== Serine hydroxymethyltransferase (SHMT), Plasmodium falciparum [Q8I566] ==

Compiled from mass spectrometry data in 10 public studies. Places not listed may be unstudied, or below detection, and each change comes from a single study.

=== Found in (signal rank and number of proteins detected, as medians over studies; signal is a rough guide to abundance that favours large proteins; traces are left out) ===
* stage V gametocytes; rank 38 of 2300 (1 study)
* ookinetes; rank 47 of 1400 (1 study)
* cultured cells; rank 160 of 3500 (3 studies, 76 to 410)
* asexual blood stage (Plasmodium falciparum with Homo sapiens); rank 270 of 5900 (1 study)
* gametocytes; rank 470 of 3300 (2 studies, 82 to 860)

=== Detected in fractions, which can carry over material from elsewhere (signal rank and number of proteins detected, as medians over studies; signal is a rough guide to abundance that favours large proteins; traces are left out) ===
* gametocytes, 25-35% sucrose fraction; rank 230 of 1600 (1 study)
* gametocytes, 45-60% sucrose fraction; rank 240 of 1700 (1 study)
* gametocytes, 35-45% sucrose fraction; rank 280 of 1700 (1 study)

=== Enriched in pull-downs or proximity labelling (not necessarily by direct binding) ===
* clathrin heavy chain-GFP pull-down vs untagged wild-type control pull-down [anti-GFP pull-downs from cytosol of Plasmodium falciparum 3D7-infected red blood cells]: quantified only in CHC-GFP (n=2)
* Pfs230-FLAG pull-down vs wild-type (untagged) pull-down [anti-FLAG pull-downs from stage V gametocytes of Plasmodium falciparum NF54/iGP2]: 2.2× (n=3)